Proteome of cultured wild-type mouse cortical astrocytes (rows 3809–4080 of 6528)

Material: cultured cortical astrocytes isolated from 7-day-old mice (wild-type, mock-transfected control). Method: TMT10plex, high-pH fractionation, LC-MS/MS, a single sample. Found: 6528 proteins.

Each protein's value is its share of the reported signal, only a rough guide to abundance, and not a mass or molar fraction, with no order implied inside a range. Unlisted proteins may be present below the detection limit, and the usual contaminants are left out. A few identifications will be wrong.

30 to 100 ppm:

| gene name | accession | name |
| --- | --- | --- |
| ABCA2 | A2AJ26 | ATP-binding cassette sub-family A member 2 |
| Acad10 | Q8K370 | Acyl-CoA dehydrogenase family member 10 |
| Acot8 | P58137 | Acyl-coenzyme A thioesterase 8 |
| Adck1 | Q9D0L4 | AarF domain-containing protein kinase 1 |
| ADHFE1 | A0A087WRE7 | Hydroxyacid-oxoacid transhydrogenase, mitochondrial |
| Adi1 | Q99JT9 | Acireductone dioxygenase |
| Aif1 | O70200 | Allograft inflammatory factor 1 |
| AKAP11 | E9Q774 | Protein Akap11 |
| ALDH3B1 | Q3TX25 | Aldehyde dehydrogenase |
| Alg9 | Q8VDI9 | Alpha-1,2-mannosyltransferase ALG9 |
| Alkbh3 | Q8K1E6 | Alpha-ketoglutarate-dependent dioxygenase alkB homolog 3 |
| Ankib1 | Q6ZPS6 | Ankyrin repeat and IBR domain-containing protein 1 |
| APBB1IP | B1AYC9 | Amyloid beta (A4) protein-binding, family B, member 1 interacting protein |
| ARID1B | E9Q4N6 | Protein Arid1b |
| Arl2 | Q9D0J4 | ADP-ribosylation factor-like protein 2 |
| Arl6 | O88848 | ADP-ribosylation factor-like protein 6 |
| Armcx1 | Q9CX83 | Armadillo repeat-containing X-linked protein 1 |
| Armt1 | A6H630 | Damage-control phosphatase ARMT1 |
| Atl1 | Q8BH66 | Atlastin-1 |
| Atm | Q62388 | Serine-protein kinase ATM |
| Atp5me | Q06185 | ATP synthase F(0) complex subunit e, mitochondrial |
| Atrnl1 | Q6A051 | Attractin-like protein 1 |
| B3glct | Q8BHT6 | Beta-1,3-glucosyltransferase |
| Bcam | Q9R069 | Basal cell adhesion molecule |
| Bmp2k | Q91Z96 | BMP-2-inducible protein kinase |
| Bpgm | P15327 | Bisphosphoglycerate mutase |
| BRD4 | Q3UH70 | Bromodomain-containing protein 4 |
| Bst2 | Q8R2Q8 | Bone marrow stromal antigen 2 |
| Btbd9 | Q8C726 | BTB/POZ domain-containing protein 9 |
| Cadm2 | Q8BLQ9 | Cell adhesion molecule 2 |
| Calhm5 | Q8R100 | Calcium homeostasis modulator protein 5 |
| Camkmt | Q3U2J5 | Calmodulin-lysine N-methyltransferase |
| CARHSP1 | Q5M9P7 | Calcium regulated heat stable protein 1 |
| Cars2 | Q8BYM8 | Probable cysteine--tRNA ligase, mitochondrial |
| Casp7 | P97864 | Caspase-7 |
| Ccnd1 | P25322 | G1/S-specific cyclin-D1 |
| Cd47 | Q61735 | Leukocyte surface antigen CD47 |
| Cdkn2b | P55271 | Cyclin-dependent kinase 4 inhibitor B |
| CIT | D3YU89 | Citron Rho-interacting kinase |
| CLDND1 | E0CY63 | Claudin domain-containing protein 1 |
| CLEC16A | H7BXB6 | Protein CLEC16A |
| Clk3 | O35492 | Dual specificity protein kinase CLK3 |
| CLNS1A | Q923F1 | Chloride channel, nucleotide-sensitive, 1A |
| Clstn1 | Q9EPL2 | Calsyntenin-1 |
| Cmbl | Q8R1G2 | Carboxymethylenebutenolidase homolog |
| CNOT4 | A0A0R4J1K1 | CCR4-NOT transcription complex subunit 4 |
| Cog1 | Q9Z160 | Conserved oligomeric Golgi complex subunit 1 |
| COMMD7 | A2AU52 | COMM domain-containing protein 7 |
| Copz1 | P61924 | Coatomer subunit zeta-1 |
| Coq5 | Q9CXI0 | 2-methoxy-6-polyprenyl-1,4-benzoquinol methylase, mitochondrial |
| Cpsf7 | Q8BTV2 | Cleavage and polyadenylation specificity factor subunit 7 |
| Ctsc | P97821 | Dipeptidyl peptidase 1 |
| Ctu2 | Q3U308 | Cytoplasmic tRNA 2-thiolation protein 2 |
| Cycs | P62897 | Cytochrome c, somatic |
| Cyfip2 | Q5SQX6 | Cytoplasmic FMR1-interacting protein 2 |
| Cyld | Q80TQ2 | Ubiquitin carboxyl-terminal hydrolase CYLD |
| Cyth2 | P63034 | Cytohesin-2 |
| Dapk3 | O54784 | Death-associated protein kinase 3 |
| DAZAP1 | Q3UGB5 | DAZ associated protein 1, isoform CRA_b |
| DDX24 | F8WJA0 | ATP-dependent RNA helicase DDX24 |
| DENND4B | A0A0R4J172 | DENN domain-containing protein 4B |
| Denr | Q9CQJ6 | Density-regulated protein |
| Dhodh | O35435 | Dihydroorotate dehydrogenase (quinone), mitochondrial |
| Dhrs11 | Q3U0B3 | Dehydrogenase/reductase SDR family member 11 |
| DHX35 | A2ACQ1 | Protein Dhx35 |
| Dhx8 | A2A4P0 | ATP-dependent RNA helicase DHX8 |
| Dipk2a | Q3USZ8 | Divergent protein kinase domain 2A |
| Dnajc1 | Q61712 | DnaJ homolog subfamily C member 1 |
| Dnttip2 | Q8R2M2 | Deoxynucleotidyltransferase terminal-interacting protein 2 |
| DOCK9 | E9QMR2 | Dedicator of cytokinesis protein 9 |
| Dpcd | Q8BPA8 | Protein DPCD |
| Dpysl4 | O35098 | Dihydropyrimidinase-related protein 4 |
| DZIP3 | E9QNZ2 | E3 ubiquitin-protein ligase DZIP3 |
| Ece1 | Q4PZA2 | Endothelin-converting enzyme 1 |
| Efemp1 | Q8BPB5 | EGF-containing fibulin-like extracellular matrix protein 1 |
| Eif6 | O55135 | Eukaryotic translation initiation factor 6 |
| Elapor2 | Q3UZV7 | Endosome/lysosome-associated apoptosis and autophagy regulator family member 2 |
| Eloa | Q8CB77 | Elongin-A |
| Emilin1 | Q99K41 | EMILIN-1 |
| Enc1 | O35709 | Ectoderm-neural cortex protein 1 |
| Epb41l5 | Q8BGS1 | Band 4.1-like protein 5 |
| Eppk1 | Q8R0W0 | Epiplakin |
| Ercc3 | P49135 | General transcription and DNA repair factor IIH helicase/translocase subunit XPB |
| Exosc1 | Q9DAA6 | Exosome complex component CSL4 |
| EXOSC2 | Q3TKQ3 | Exosome complex component RRP4 |
| Exosc9 | Q9JHI7 | Exosome complex component RRP45 |
| F13a1 | Q8BH61 | Coagulation factor XIII A chain |
| Fam20b | Q8VCS3 | Glycosaminoglycan xylosylkinase |
| FASTKD5 | A0A0R4J291 | FAST kinase domain-containing protein 5, mitochondrial |
| FBXL18 | E9PYR1 | Protein Fbxl18 |
| Fbxo7 | Q3U7U3 | F-box only protein 7 |
| FRMD4A | H3BIZ7 | FERM domain-containing protein 4A |
| Frmd8 | Q3UFK8 | FERM domain-containing protein 8 |
| Gabarapl2 | P60521 | Gamma-aminobutyric acid receptor-associated protein-like 2 |
| Gatd1 | Q8BFQ8 | Glutamine amidotransferase-like class 1 domain-containing protein 1 |
| Gba2 | Q69ZF3 | Non-lysosomal glucosylceramidase |
| Gcat | O88986 | 2-amino-3-ketobutyrate coenzyme A ligase, mitochondrial |
| GEMIN4 | Q6P6L6 | Gem (Nuclear organelle) associated protein 4 |
| Gga1 | Q8R0H9 | ADP-ribosylation factor-binding protein GGA1 |
| Ggh | Q9Z0L8 | Gamma-glutamyl hydrolase |
| Ggt7 | Q99JP7 | Glutathione hydrolase 7 |
| Gmip | Q6PGG2 | GEM-interacting protein |
| Golt1b | Q9CR60 | Vesicle transport protein GOT1B |
| Gosr1 | O88630 | Golgi SNAP receptor complex member 1 |
| GPR107 | Q148Z6 | Expressed sequence AI790205 |
| GRIP1 | D3YWY4 | Glutamate receptor-interacting protein 1 |
| GSK3A | D3Z7E5 | Glycogen synthase kinase-3 alpha |
| Gtf2e1 | Q9D0D5 | General transcription factor IIE subunit 1 |
| Gtf2f1 | Q3THK3 | General transcription factor IIF subunit 1 |
| Gtpbp10 | Q8K013 | GTP-binding protein 10 |
| Gulp1 | Q8K2A1 | PTB domain-containing engulfment adapter protein 1 |
| H1-2 | P15864 | Histone H1.2 |
| H1FX | Q80ZM5 | H1 histone family, member X |
| Haghl | Q9DB32 | Hydroxyacylglutathione hydrolase-like protein |
| Heatr6 | Q6P1G0 | HEAT repeat-containing protein 6 |
| Helb | Q6NVF4 | DNA helicase B |
| HELZ | A0A0R4J0Y3 | Probable helicase with zinc finger domain |
| Hspa12b | Q9CZJ2 | Heat shock 70 kDa protein 12B |
| IFIT2 | Q6GTM0 | Ifit2 protein |
| Ift27 | Q9D0P8 | Intraflagellar transport protein 27 homolog |
| Imp4 | Q8VHZ7 | U3 small nucleolar ribonucleoprotein protein IMP4 |
| IntS13 | Q8QZV7 | Integrator complex subunit 13 |
| Irf2bpl | Q8K3X4 | Probable E3 ubiquitin-protein ligase IRF2BPL |
| Irgq | Q8VIM9 | Immunity-related GTPase family Q protein |
| Jam3 | Q9D8B7 | Junctional adhesion molecule C |
| JMJD1C | A0A0A0MQ98 | Probable JmjC domain-containing histone demethylation protein 2C |
| Keap1 | Q9Z2X8 | Kelch-like ECH-associated protein 1 |
| KLHDC4 | G3UZ63 | Kelch domain-containing protein 4 |
| LACTB | B2RWI2 | Lactamase, beta |
| Lama2 | Q60675 | Laminin subunit alpha-2 |
| LRRC49 | D3YWN5 | Leucine-rich repeat-containing protein 49 |
| Lsm7 | Q9CQQ8 | U6 snRNA-associated Sm-like protein LSm7 |
| MADD | A0A0R4J1F4 | MAP kinase-activating death domain protein |
| Man1a2 | P39098 | Mannosyl-oligosaccharide 1,2-alpha-mannosidase IB |
| Map1lc3a | Q91VR7 | Microtubule-associated protein 1 light chain 3 alpha |
| Map2k3 | O09110 | Dual specificity mitogen-activated protein kinase kinase 3 |
| Med1 | Q925J9 | Mediator of RNA polymerase II transcription subunit 1 |
| MED16 | E9QP84 | Mediator of RNA polymerase II transcription subunit 16 |
| Mettl21A | Q9CQL0 | Protein N-lysine methyltransferase METTL21A |
| Mettl9 | Q9EPL4 | Protein-L-histidine N-pros-methyltransferase |
| Mfsd1 | Q9DC37 | Lysosomal dipeptide transporter MFSD1 |
| Mgat2 | Q921V5 | Alpha-1,6-mannosyl-glycoprotein 2-beta-N-acetylglucosaminyltransferase |
| Mob2 | Q8VI63 | MOB kinase activator 2 |
| Morc3 | F7BJB9 | MORC family CW-type zinc finger protein 3 |
| Mpeg1 | A1L314 | Macrophage-expressed gene 1 protein |
| Mphosph8 | Q3TYA6 | M-phase phosphoprotein 8 |
| MRC1 | Q2HZ94 | Macrophage mannose receptor 1 |
| Mrpl44 | Q9CY73 | Large ribosomal subunit protein mL44 |
| Mrtfb | G3X8R8 | Megakaryoblastic leukemia 2 isoform 3 |
| Msra | Q9D6Y7 | Mitochondrial peptide methionine sulfoxide reductase |
| MTRR | A0A0R4J0G9 | Methionine synthase reductase |
| NABP2 | E9PV68 | SOSS complex subunit B1 |
| Naprt | Q8CC86 | Nicotinate phosphoribosyltransferase |
| Naxe | Q8K4Z3 | NAD(P)H-hydrate epimerase |
| NBEAL1 | E9PYP2 | Protein Nbeal1 |
| Ndrg4 | Q8BTG7 | Protein NDRG4 |
| Ndufb8 | Q9D6J5 | NADH dehydrogenase [ubiquinone] 1 beta subcomplex subunit 8, mitochondrial |
| NDUFS5 | B1ARW4 | NADH dehydrogenase [ubiquinone] iron-sulfur protein 5 |
| Ndufv2 | Q9D6J6 | NADH dehydrogenase [ubiquinone] flavoprotein 2, mitochondrial |
| Nek6 | Q9ES70 | Serine/threonine-protein kinase Nek6 |
| Nifk | Q91VE6 | MKI67 FHA domain-interacting nucleolar phosphoprotein |
| Nipbl | Q6KCD5 | Nipped-B-like protein |
| NRBP1 | D3YUV1 | Nuclear receptor-binding protein |
| Nsd2 | Q8BVE8 | Histone-lysine N-methyltransferase NSD2 |
| Nutf2 | P61971 | Nuclear transport factor 2 |
| Ociad1 | Q9CRD0 | OCIA domain-containing protein 1 |
| OGFOD1 | D3YTU2 | Prolyl 3-hydroxylase OGFOD1 |
| Os9 | Q8K2C7 | Protein OS-9 |
| Oxsm | Q9D404 | 3-oxoacyl-[acyl-carrier-protein] synthase, mitochondrial |
| P3h3 | Q8CG70 | Prolyl 3-hydroxylase 3 |
| Pam16 | Q9CQV1 | Mitochondrial import inner membrane translocase subunit TIM16 |
| Parl | Q5XJY4 | Presenilin-associated rhomboid-like protein, mitochondrial |
| PARVB | Q3UGT9 | Beta-parvin |
| Paxbp1 | P58501 | PAX3- and PAX7-binding protein 1 |
| Pdcd5 | P56812 | Programmed cell death protein 5 |
| Pde1a | Q61481 | Dual specificity calcium/calmodulin-dependent 3',5'-cyclic nucleotide phosphodiesterase 1A |
| Pdk1 | Q8BFP9 | [Pyruvate dehydrogenase (acetyl-transferring)] kinase isozyme 1, mitochondrial |
| PDP1 | A2AJP9 | MCG54027, isoform CRA_a |
| PDPK1 | F2Z3X6 | 3-phosphoinositide-dependent protein kinase 1 |
| PECR | Q3UXD9 | Peroxisomal trans-2-enoyl-CoA reductase |
| Pelp1 | Q9DBD5 | Proline-, glutamic acid- and leucine-rich protein 1 |
| Pex14 | Q9R0A0 | Peroxisomal membrane protein PEX14 |
| PFDN4 | E9Q6U4 | Prefoldin subunit 4 |
| PIGS | Q3V307 | GPI transamidase component PIG-S |
| Pik3cg | Q9JHG7 | Phosphatidylinositol 4,5-bisphosphate 3-kinase catalytic subunit gamma isoform |
| Plk1 | Q07832 | Serine/threonine-protein kinase PLK1 |
| Plxdc2 | Q9DC11 | Plexin domain-containing protein 2 |
| Pno1 | Q9CPS7 | RNA-binding protein PNO1 |
| Pola2 | P33611 | DNA polymerase alpha subunit B |
| Polb | Q8K409 | DNA polymerase beta |
| Polr2c | P97760 | DNA-directed RNA polymerase II subunit RPB3 |
| PPIP5K2 | E9Q9J4 | Inositol hexakisphosphate and diphosphoinositol-pentakisphosphate kinase 2 |
| Ppp1r18 | Q8BQ30 | Phostensin |
| Ppp2r5b | Q6PD28 | Serine/threonine-protein phosphatase 2A 56 kDa regulatory subunit beta isoform |
| Ppp2r5c | Q60996 | Serine/threonine-protein phosphatase 2A 56 kDa regulatory subunit gamma isoform |
| Prelid3b | Q9CYY7 | PRELI domain containing protein 3B |
| Ptgs2 | Q05769 | Prostaglandin G/H synthase 2 |
| Qrsl1 | Q9CZN8 | Glutamyl-tRNA(Gln) amidotransferase subunit A, mitochondrial |
| Rab4a | P56371 | Ras-related protein Rab-4A |
| Rabgef1 | Q9JM13 | Rab5 GDP/GTP exchange factor |
| Racgap1 | Q9WVM1 | Rac GTPase-activating protein 1 |
| Rasa4 | Q6PFQ7 | Ras GTPase-activating protein 4 |
| RASAL2 | D3YUS5 | Protein Rasal2 |
| Raver1 | Q9CW46 | Ribonucleoprotein PTB-binding 1 |
| Rbm12b2 | Q66JV4 | RNA-binding protein 12B-B |
| Rbm34 | Q8C5L7 | RNA-binding protein 34 |
| RBMS1 | E9PZ21 | RNA-binding motif, single-stranded-interacting protein 1 |
| RBMS2 | E9Q7G6 | RNA-binding motif, single-stranded-interacting protein 2 |
| REL | A4QPD3 | Proto-oncogene c-Rel |
| Riok1 | Q922Q2 | Serine/threonine-protein kinase RIO1 |
| Rmc1 | Q3U4H5 | Protein 3110002H16Rik |
| RNASEL | B2RQP1 | 2-5A-dependent ribonuclease |
| RNF13 | A0A0G2JEM4 | E3 ubiquitin-protein ligase RNF13 |
| Rnf181 | Q9CY62 | E3 ubiquitin-protein ligase RNF181 |
| Rpa2 | Q62193 | Replication protein A 32 kDa subunit |
| Rpl22l1 | Q9D7S7 | Ribosomal protein eL22-like 1 |
| Rrs1 | Q9CYH6 | Ribosome biogenesis regulatory protein homolog |
| S100a1 | P56565 | Protein S100-A1 |
| Sars2 | Q9JJL8 | Serine--tRNA ligase, mitochondrial |
| Sephs2 | P97364 | Selenide, water dikinase 2 |
| SETDB1 | D3YYC3 | Histone-lysine N-methyltransferase SETDB1 |
| Sf3b6 | P59708 | Splicing factor 3B subunit 6 |
| Shtn1 | Q8K2Q9 | Shootin-1 |
| SIGLEC1 | G3X8X6 | Sialic acid binding Ig-like lectin 1, sialoadhesin, isoform CRA_b |
| Sigmar1 | O55242 | Sigma non-opioid intracellular receptor 1 |
| Sipa1l2 | Q80TE4 | Signal-induced proliferation-associated 1-like protein 2 |
| Slc20a2 | Q80UP8 | Sodium-dependent phosphate transporter 2 |
| Slc25a17 | O70579 | Peroxisomal membrane protein PMP34 |
| Slc29a1 | Q9JIM1 | Equilibrative nucleoside transporter 1 |
| Slc30a7 | Q9JKN1 | Zinc transporter 7 |
| Slc7a8 | Q9QXW9 | Large neutral amino acids transporter small subunit 2 |
| Slfn9 | B1ARD6 | Schlafen family member 9 |
| SMEK1 | E9Q481 | Serine/threonine-protein phosphatase 4 regulatory subunit 3A |
| Snrpb | P27048 | Small nuclear ribonucleoprotein-associated protein B |
| Snrpg | P62309 | Small nuclear ribonucleoprotein G |
| Snx30 | Q8CE50 | Sorting nexin-30 |
| Src | P05480 | Proto-oncogene tyrosine-protein kinase Src |
| Srek1 | Q8BZX4 | Splicing regulatory glutamine/lysine-rich protein 1 |
| Stk38l | Q7TSE6 | Serine/threonine-protein kinase 38-like |
| Stx18 | Q8VDS8 | Syntaxin-18 |
| STX6 | A0A0A6YXG0 | Syntaxin-6 |
| STX7 | Q8BH40 | Syntaxin 7 |
| Stx8 | O88983 | Syntaxin-8 |
| SUMF1 | E9Q265 | Sulfatase-modifying factor 1 |
| Tab1 | Q8CF89 | TGF-beta-activated kinase 1 and MAP3K7-binding protein 1 |
| Tapbpl | Q8VD31 | Tapasin-related protein |
| Tbc1d1 | Q60949 | TBC1 domain family member 1 |
| Tbrg4 | Q91YM4 | FAST kinase domain-containing protein 4 |
| TEAD1 | E9PZ73 | Transcriptional enhancer factor TEF-1 |
| Tfcp2 | Q9ERA0 | Alpha-globin transcription factor CP2 |
| Them6 | Q80ZW2 | Protein THEM6 |
| Tmem109 | Q3UBX0 | Voltage-gated monoatomic cation channel TMEM109 |
| Tmem11 | Q8BK08 | Transmembrane protein 11, mitochondrial |
| Tmtc4 | Q8BG19 | Protein O-mannosyl-transferase TMTC4 |
| TRA2A | A0A0N4SVC2 | Transformer-2 protein homolog alpha |
| TRAF7 | F8WJF7 | E3 ubiquitin-protein ligase TRAF7 |
| TSPAN3 | Q545L1 | Tetraspanin |
| TUBA4A | A0A0A0MQA5 | Tubulin alpha-4A chain |
| Ubac1 | Q8VDI7 | Ubiquitin-associated domain-containing protein 1 |
| Uqcc1 | Q9CWU6 | Ubiquinol-cytochrome c reductase complex assembly factor 1 |
| Urgcp | Q5NCI0 | Up-regulator of cell proliferation |
| USP16 | D3YVU1 | Ubiquitin carboxyl-terminal hydrolase 16 |
| Usp25 | P57080 | Ubiquitin carboxyl-terminal hydrolase 25 |
| USP30 | A0A0G2JDF7 | Ubiquitin carboxyl-terminal hydrolase 30 |
| VMA21 | F2Z446 | Vacuolar ATPase assembly integral membrane protein Vma21 |
| Vps13b | Q80TY5 | Intermembrane lipid transfer protein VPS13B |
| YTHDF1 | A2AWN8 | YTH domain family 1, isoform CRA_a |
| Ythdf3 | Q8BYK6 | YTH domain-containing family protein 3 |
| Yy1 | Q00899 | Transcriptional repressor protein YY1 |
| Zeb1 | Q64318 | Zinc finger E-box-binding homeobox 1 |
| ZMYND11 | D3YY85 | Zinc finger MYND domain-containing protein 11 |
| ZWILCH | G3X9Z0 | Protein zwilch homolog |